# ZNF598 (E3 ubiquitin-protein ligase ZNF598), Homo sapiens (entries 1 to 270 of 540)

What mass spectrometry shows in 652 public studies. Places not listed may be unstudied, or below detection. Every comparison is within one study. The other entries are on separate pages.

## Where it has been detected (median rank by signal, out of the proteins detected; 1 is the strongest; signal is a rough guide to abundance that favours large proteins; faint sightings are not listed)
LNCaP AI cells  #360 of 6700 (1 study)
RC-K8 cells  #680 of 7800 (1 study)
NCI-H929 cells  #840 of 8500 (1 study)
JJN-3 cells  #1000 of 8400 (1 study)
T2 cells  #780 of 4700 (1 study)
1321N1 cells  #1200 of 11000 (1 study)
D283 Med cells  #1200 of 9600 (1 study)
Flp-In 293 cells  #1100 of 7700 (1 study)
SCC13 cells  #860 of 4400 (1 study)
NALM-6 cells  #1200 of 8100 (1 study)
SK-MEL-28 cells  #1400 of 11000 (1 study)
giant cell tumor of bone cells  #1300 of 7000 (1 study)
GP2d cells  #1200 of 6200 (1 study)
KBM-7 cells  #1300 of 7500 (1 study)
CHP-212 cells  #670 of 1900 (1 study)
mesenchymal stem cells  #1300 of 6900 (2 studies)
JeKo-1 cells  #1200 of 5500 (1 study)
GSC456 glioblastoma stem cells  #1300 of 7000 (1 study)
MD55A3 cells  #1400 of 7700 (1 study)
cultured breast cell line  #1400 of 6900 (1 study)
TIG-3 cells  #1500 of 6700 (1 study)
urothelial cells (Homo sapiens with BK polyomavirus)  #1600 of 7500 (1 study)
A-498 cells  #1600 of 7400 (1 study)
HL-60 cells  #1400 of 5500 (4 studies, 1000 to 2300)
blastocyst  #1500 of 5800 (1 study)
urothelial cells  #1700 of 7500 (1 study)
fibroblasts (Homo sapiens with human cytomegalovirus)  #1600 of 6600 (1 study)
metastatic pancreatic ductal adenocarcinoma tumor  #1600 of 7000 (1 study)
LS180 cells  #2100 of 11000 (1 study)
QBI-293 cells  #1700 of 7000 (1 study)
Hs 578T cells  #1500 of 5500 (1 study)
monocyte-derived mature dendritic cells (Homo sapiens with Human alphaherpesvirus 2)  #1300 of 3900 (1 study)
colorectal cancer organoids  #1400 of 4600 (2 studies, 960 to 1800)
HFFF-TERT fibroblasts (Homo sapiens with Human betaherpesvirus 5)  #1700 of 7000 (2 studies, 1700 to 1800)
T-REx-293 cells  #1800 of 7100 (2 studies, 1500 to 2100)
RKO cells  #1600 of 5900 (7 studies, 1000 to 3500)
fibroblasts (Homo sapiens with Human betaherpesvirus 5)  #1800 of 6900 (1 study)
cancer cell lines  #1800 of 6900 (2 studies, 950 to 2600)
TEX cells  #1800 of 6800 (1 study)
osteosarcoma cells  #1800 of 7100 (1 study)
NCI-H1568 cells  #1800 of 7200 (1 study)
trophectoderm-like cells  #2000 of 8600 (1 study)
Flp-In T-REx 293 cells  #2000 of 8300 (1 study)
cervical squamous cell carcinoma cells  #1700 of 6300 (1 study)
MCF7 and T47D cells  #1900 of 7400 (1 study)
mature monocyte-derived dendritic cells (Homo sapiens with human herpesvirus 2)  #1400 of 3800 (1 study)
A673 cells  #1700 of 5900 (2 studies, 1200 to 2200)
HFFF2 cells (Homo sapiens with Human betaherpesvirus 5)  #1900 of 6800 (1 study)
MM6 cells  #1800 of 5900 (1 study)
bone marrow mesenchymal stem cells  #1900 of 7100 (1 study)
1BR3-hTERT cells  #2000 of 7400 (1 study)
monocyte-derived mature dendritic cells  #1500 of 3900 (1 study)
SNU-C5 cells (Homo sapiens with Escherichia coli)  #2200 of 9100 (1 study)
HAP1 cells  #2000 of 7100 (10 studies, middle half 1200 to 2200)
SW1990 cells  #2000 of 7000 (1 study)
A549-hACE2 cells (Homo sapiens with Severe acute respiratory syndrome coronavirus 2)  #1900 of 6700 (1 study)
BT-549 cells  #2000 of 7000 (3 studies, 1900 to 4100)
renal proximal tubular epithelial cells (Homo sapiens with BK polyomavirus)  #2100 of 7500 (1 study)
UT-7 cells  #1900 of 5900 (1 study)
renal proximal tubular epithelial cells  #2100 of 7500 (1 study)
A549-hACE2 cells  #2000 of 6700 (1 study)
monocyte-derived mature dendritic cells (Homo sapiens with Human alphaherpesvirus 1)  #1500 of 3900 (1 study)
HT-1080 cells  #1900 of 6200 (4 studies, 1600 to 2100)
SNU-C5 cells  #2200 of 8000 (1 study)
KG-1a cells  #1900 of 6000 (1 study)
OCI-Ly1 cells  #2200 of 7900 (1 study)
OCI-AML2 cells  #1800 of 5200 (2 studies, 1400 to 2300)
aortic endothelial cells  #2300 of 8600 (1 study)
RPMI-8226 cells  #2000 of 6200 (2 studies, 1500 to 2400)
foreskin fibroblasts  #2200 of 7200 (1 study)
SD-1 cells  #1900 of 5700 (1 study)
PL-21 cells  #1900 of 5700 (1 study)
A2780 cells  #2200 of 7300 (3 studies, 1300 to 2900)
kidney tubular epithelial cells  #2500 of 9200 (1 study)
SIG-M5 cells  #2000 of 5800 (1 study)
cultured cancer cells  #2400 of 8300 (1 study)
PLB-985 cells  #2000 of 5900 (1 study)
SK-MEL-2 cells  #2100 of 6600 (1 study)
HCCLM3 cells  #2000 of 5800 (1 study)
lymphoma cell lines  #2500 of 9100 (1 study)
AML cells  #2100 of 6200 (2 studies, 1700 to 2400)
Mono-Mac-6 cells  #2000 of 6000 (1 study)
OCI-AML5 cells  #2000 of 5900 (1 study)
K029A cells  #2100 of 6600 (1 study)
HEK293 cells  #2100 of 6500 (40 studies, middle half 1500 to 2500)
HUVEC-CS cells  #2100 of 5900 (1 study)
KG-1 cells  #2100 of 6000 (1 study)
brain endothelial cells  #2500 of 8500 (1 study)
MCF10A cells  #2200 of 6300 (7 studies, 700 to 4300)
PANC-1 cells  #2300 of 7200 (4 studies, 1700 to 4000)
HEL92.1.7 cells  #2100 of 5800 (1 study)
glioblastoma cells  #2600 of 8700 (2 studies, 2300 to 2900)
KM12L4a cells  #2100 of 5600 (1 study)
OECM-1 cells  #2300 of 6700 (1 study)
lung endothelial cells  #2600 of 8500 (1 study)
T24 cells  #2500 of 7700 (2 studies, 1300 to 3600)
A549-ACE2 cells (Homo sapiens with Severe acute respiratory syndrome coronavirus 2)  #2100 of 5700 (3 studies, 1400 to 3700)
Ishikawa cells  #2300 of 6800 (1 study)
NB4 cells  #2200 of 6000 (1 study)
SU.86.86 cells  #2500 of 7900 (1 study)
PSN1 cells  #2700 of 8900 (1 study)
LS174T cells  #2000 of 4700 (2 studies, 1900 to 2000)
kidney endothelial cells  #2600 of 8500 (1 study)
A375 cells  #2200 of 6000 (13 studies, middle half 1900 to 2300)
HEK293A cells  #1900 of 4400 (1 study)
SK-BR-3 cells  #2100 of 5600 (3 studies, 1900 to 2800)
KM12 cells  #2100 of 5500 (2 studies)
ovarian clear cell carcinoma cells  #2200 of 6100 (1 study)
embryoid bodies  #2500 of 7200 (1 study)
NIH:OVCAR-3 cells  #2000 of 4900 (1 study)
SH-SY5Y cells  #2700 of 8400 (9 studies, middle half 2600 to 2900)
HEK293 Flp-In cells  #2700 of 8400 (1 study)
Mast97 cells  #2700 of 8700 (1 study)
HEK293T cells  #2200 of 5700 (37 studies, middle half 1800 to 2600)
THP-1 cells (Homo sapiens with Semliki Forest virus)  #2100 of 4900 (1 study)
MEL202 R625G-DEG cells  #2600 of 7900 (1 study)
HEK293T cells (Homo sapiens with Severe acute respiratory syndrome coronavirus 2)  #2200 of 5200 (1 study)
U937 cells  #2300 of 5800 (5 studies, 1500 to 3400)
SET-2 cells  #2300 of 5900 (1 study)
A549-ACE2 cells  #2200 of 5700 (3 studies, 1500 to 3700)
liver sinusoidal endothelial cells  #2500 of 6800 (1 study)
KM12C cells  #2500 of 6800 (1 study)
MOLM-13 cells  #2100 of 4800 (4 studies, 1500 to 3600)
SCaBER cells  #2200 of 5400 (1 study)
bronchial epithelial cells  #2200 of 5500 (1 study)
colon organoids  #2600 of 7500 (1 study)
BE(2)-C cells  #2600 of 7400 (1 study)
OVCAR-3 cells  #2600 of 7300 (3 studies, 1300 to 4300)
JHOC-5 cells  #2500 of 6900 (2 studies, 2300 to 2700)
K562 cells  #2400 of 6100 (21 studies, middle half 1400 to 2800)
CD34+ hematopoietic stem/progenitor cells  #2600 of 7000 (1 study)
EOL-1 cells  #2400 of 5900 (1 study)
HFFF-TERT fibroblasts (Homo sapiens with human cytomegalovirus)  #2300 of 5800 (1 study)
RS4;11 cells  #2400 of 5800 (1 study)
Ramos cells  #2300 of 5500 (4 studies, 1400 to 2700)
LP-1 cells  #2800 of 8100 (1 study)
GAMG cells  #2600 of 7000 (2 studies, 2400 to 2700)
low-grade serous ovarian cancer cells  #1800 of 3400 (1 study)
AsPC-1 cells  #2300 of 5300 (2 studies, 1900 to 2600)
MDA-MB-468 cells  #2600 of 6700 (3 studies, 2200 to 2700)
PC-3 cells  #2600 of 6900 (7 studies, 1800 to 4300)
SKM-1 cells  #2400 of 6000 (1 study)
OPM-2 cells  #2800 of 8100 (1 study)
MOLT-4 cells  #2300 of 5600 (2 studies, 1400 to 3300)
bronchial epithelial cells (Homo sapiens with Severe acute respiratory syndrome coronavirus 2)  #2300 of 5400 (1 study)
Ewing sarcoma cells  #2700 of 7300 (1 study)
MV4-11 cells  #2500 of 6300 (6 studies, 1500 to 3600)
SaOS-2 cells  #2300 of 5400 (2 studies, 2200 to 2400)
KM12SM cells  #2600 of 6700 (1 study)
blood outgrowth endothelial cells  #2900 of 8300 (1 study)
OCI-AML3 cells  #2100 of 4300 (3 studies, 1200 to 2800)
coronary artery smooth muscle cells  #2000 of 3800 (1 study)
KYSE-270 cells  #2900 of 8300 (1 study)
cardiac endothelial cells  #2900 of 8400 (1 study)
U2OS cells  #2700 of 7000 (10 studies, middle half 2000 to 3300)
liver endothelial cells  #2900 of 8400 (1 study)
MelJuSo cells  #2300 of 5000 (2 studies)
Hep3B2.1-7 cells  #2600 of 6600 (1 study)
HUVEC  #2800 of 7500 (4 studies, 2300 to 3400)
HFFF2 cells  #2600 of 6700 (1 study)
SUM159PT cells  #2400 of 5600 (5 studies, 1500 to 3500)
melanoma cells  #2800 of 7400 (1 study)
podocytes  #1700 of 2900 (1 study)
SW1463 cells  #3000 of 8600 (1 study)
H4 cells  #2300 of 5100 (1 study)
ME-1 cells  #2500 of 5800 (1 study)
H1299 cells  #2800 of 7500 (2 studies, 2400 to 3200)
Calu-3 cells (Homo sapiens with Severe acute respiratory syndrome coronavirus 2)  #2800 of 7400 (3 studies, 2700 to 3200)
OE33 cells  #2400 of 5500 (1 study)
keratinocytes  #2100 of 4200 (1 study)
EBC-1 cells  #2800 of 7100 (1 study)
dermal microvascular endothelial cells  #2700 of 6700 (2 studies)
THP-1 cells  #2500 of 5900 (13 studies, middle half 2000 to 2900)
bronchial epithelial cells (Homo sapiens with Severe acute respiratory syndrome-related coronavirus)  #2400 of 5400 (1 study)
HFFF-TERT fibroblasts  #2700 of 6900 (2 studies, 2200 to 3300)
Calu-3 cells  #2900 of 7400 (2 studies, 2800 to 2900)
ML-2 cells  #2500 of 5800 (1 study)
T cells  #2300 of 4800 (4 studies, 1200 to 3400)
osteoblasts  #2800 of 7100 (1 study)
cancer-associated fibroblasts  #2700 of 6700 (2 studies, 2700 to 2800)
SW480 cells  #2900 of 7400 (6 studies, 1600 to 4500)
fibroblasts (Homo sapiens with Murine respirovirus)  #2800 of 7300 (1 study)
KMS-34 cells  #2300 of 4700 (1 study)
N/TERT keratinocytes  #2300 of 4700 (1 study)
HFFF-TERT fibroblasts (Homo sapiens with Vaccinia virus)  #2800 of 6900 (2 studies, 2100 to 3500)
MCF-7 cells  #2800 of 7200 (13 studies, middle half 2200 to 3600)
ES-2 cells  #2300 of 4800 (1 study)
MAST109 cells  #3100 of 8700 (1 study)
HD-MB03 cells  #2200 of 4300 (2 studies, 2100 to 2300)
SK-N-BE(2) cells  #2700 of 6600 (2 studies, 2600 to 2800)
naive pluripotent stem cells  #2200 of 4300 (1 study)
A549 cells (Homo sapiens with Severe acute respiratory syndrome coronavirus 2)  #2600 of 6000 (2 studies, 2400 to 2900)
SU-DIPGXIII cells  #1700 of 2600 (1 study)
A549 cells  #2900 of 7200 (19 studies, middle half 2500 to 3400)
DAOY cells  #2900 of 7000 (1 study)
embryonic stem cells  #3100 of 8100 (4 studies, 1800 to 3900)
DLD-1 cells  #2600 of 5600 (6 studies, 2100 to 4300)
LNCaP cells  #2800 of 6400 (4 studies, 2100 to 3700)
hTERT RPE-1 cells  #2900 of 7100 (3 studies, 2400 to 4000)
Jurkat cells  #2800 of 6500 (14 studies, middle half 2400 to 3200)
A375R cells  #2600 of 5600 (1 study)
telencephalic organoids  #2700 of 5900 (1 study)
tumor pericytes  #2600 of 5600 (1 study)
WM239A cells  #2900 of 7200 (1 study)
WaGa cells (Homo sapiens with Merkel cell polyomavirus)  #2200 of 4200 (1 study)
SK-N-SH cells (Homo sapiens with Severe acute respiratory syndrome coronavirus 2)  #2400 of 4600 (1 study)
myotubes  #2400 of 4800 (1 study)
BT-20 cells  #3100 of 8100 (1 study)
A549 cells (Homo sapiens with Human adenovirus C serotype 5)  #2600 of 5600 (1 study)
LM2 cells  #3000 of 7400 (1 study)
skin fibroblasts  #2500 of 5000 (4 studies, 1100 to 3200)
granulosa cells  #2700 of 5700 (1 study)
SiHa cells (Homo sapiens with Human papillomavirus type 16)  #2200 of 3900 (1 study)
coronary artery endothelial cells  #2400 of 4800 (2 studies, 1800 to 3100)
epidermis of skin equivalent  #2100 of 3700 (1 study)
SW620 cells  #2900 of 6800 (3 studies, 1800 to 3600)
lentoid bodies  #3300 of 8700 (1 study)
Merkel cell carcinoma xenograft tumor (Homo sapiens with Mus musculus)  #3700 of 11000 (1 study)
KCNR cells  #3300 of 8700 (1 study)
mesangial cells  #2900 of 6800 (1 study)
OCI cells  #1800 of 2600 (1 study)
N/TERT-1 keratinocytes  #3000 of 6900 (1 study)
AC16 cells  #2900 of 6500 (2 studies, 2500 to 3200)
SK-N-BE(2) cells (Homo sapiens with Human alphaherpesvirus 3)  #2700 of 5600 (1 study)
BxPC-3 cells  #2100 of 3400 (2 studies, 2000 to 2100)
H441 cells  #3100 of 7700 (2 studies, 3000 to 3300)
MKL-1 cells (Homo sapiens with Merkel cell polyomavirus)  #2200 of 3900 (1 study)
LM3 cells  #2600 of 5300 (1 study)
A431/CCKBR cells  #2100 of 3500 (1 study)
fibroblasts  #3000 of 7000 (4 studies, 2000 to 3500)
MDA-MB-231 cells  #2700 of 5700 (19 studies, middle half 2100 to 3200)
MIA PaCa-2 cells  #2800 of 6100 (7 studies, 2100 to 3400)
transplanted colon organoids  #2500 of 4700 (1 study)
LS1034 cells  #3200 of 7900 (1 study)
HMC3 cells  #3300 of 8100 (2 studies, 2200 to 4400)
VL-17A cells  #2900 of 6100 (1 study)
EA.hy926 cells  #3300 of 7900 (2 studies, 3100 to 3400)
CD4+ T cells  #3200 of 7700 (2 studies, 2900 to 3600)
SK-MEL-147 cells  #3300 of 8000 (1 study)
293T cells (Homo sapiens with Severe acute respiratory syndrome coronavirus 2)  #3200 of 7600 (1 study)
iPSC-derived cardiomyocytes  #3900 of 11000 (1 study)
U1 cells (Homo sapiens with Human immunodeficiency virus 1)  #3000 of 6400 (1 study)
U-87 MG cells  #3300 of 7900 (2 studies, 2100 to 4500)
endothelial colony forming cells  #3400 of 8300 (1 study)
293T cells  #3300 of 7600 (1 study)
SNU-387 cells  #3000 of 6300 (2 studies, 2000 to 3900)
hepatic stellate cells  #3000 of 6400 (1 study)
Huh7 cells (Homo sapiens with MERS coronavirus)  #3100 of 6900 (1 study)
MDA-MB-231-LM2 cells  #2800 of 5600 (1 study)
gastric cancer cell lines  #3300 of 7500 (1 study)
Caco-2 cells (Homo sapiens with Severe acute respiratory syndrome coronavirus 2)  #3000 of 6300 (2 studies, 2800 to 3200)
AGS cells  #2800 of 5300 (3 studies, 1800 to 2900)
HLE-B3 cells  #2600 of 4600 (1 study)
midbrain organoids  #3000 of 6300 (1 study)
PeTa cells  #2300 of 3700 (1 study)
gingival fibroblasts (Homo sapiens with Human alphaherpesvirus 1)  #2800 of 5200 (1 study)
pancreatic cancer cells  #3200 of 7000 (2 studies, 2800 to 3600)
induced pluripotent stem cells  #3400 of 7800 (12 studies, middle half 2800 to 4200)
breast tumor  #2700 of 4900 (3 studies, 2500 to 4400)
HaCaT cells  #3500 of 8400 (3 studies, 2100 to 4100)
CD8+ CAR-T cells  #3100 of 6400 (1 study)
cholangiocytes  #3300 of 7500 (1 study)
NB1 cells  #3500 of 8300 (2 studies, 3300 to 3800)
SNU-423 cells  #3200 of 6600 (1 study)
lung microvascular endothelial cells  #2600 of 4600 (1 study)
liver spheroids  #3000 of 5900 (1 study)
Huh7 cells  #3400 of 7500 (8 studies, middle half 2800 to 4000)
cerebral organoids  #3300 of 7200 (4 studies, 2900 to 4300)
AC16 cells (Homo sapiens with Severe acute respiratory syndrome coronavirus 2)  #2600 of 4400 (1 study)
MM.1S cells  #3000 of 5900 (7 studies, 2100 to 3600)